## Lactose phosphotransferase system repressor (SAOUHSC_02585), Staphylococcus aureus

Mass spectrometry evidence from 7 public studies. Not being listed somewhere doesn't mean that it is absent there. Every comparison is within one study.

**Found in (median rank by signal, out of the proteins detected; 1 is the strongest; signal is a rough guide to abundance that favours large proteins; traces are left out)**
- cultured cells  #750 of 1500 (6 studies, 370 to 1100)

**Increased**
- A549 cell infection environment vs TSB medium — ciprofloxacin-resistant Staphylococcus aureus (strain NCTC 8325 background) — 2.3-fold (n=3)
- 3.13 µM I16 vs DMSO, exponential phase — Staphylococcus aureus NCTC 8325 cultures in exponential growth phase — 1.6-fold (n=3)

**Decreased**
- ciprofloxacin-resistant vs ciprofloxacin-sensitive strain, both in TSB medium — ciprofloxacin-resistant Staphylococcus aureus (strain NCTC 8325 background) vs ciprofloxacin-sensitive Staphylococcus aureus (strain NCTC 8325 background) — 2.2-fold (n=3)
- monensin-resistant mutant 3 vs susceptible parent strain — Staphylococcus aureus USA300 JE2 strains grown in Mueller-Hinton broth — 1.4-fold (n=2)